CTSA, Carboxypeptidase in Macaca fascicularis [A0A2K5TQF8]

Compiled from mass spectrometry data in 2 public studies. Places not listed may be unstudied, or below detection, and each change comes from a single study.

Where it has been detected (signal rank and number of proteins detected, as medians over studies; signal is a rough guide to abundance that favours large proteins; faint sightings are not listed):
• liver  #1500 of 4300 (1 study)
• spinal cord  #3200 of 5200 (1 study)
• cerebral cortex  #3400 of 5300 (1 study)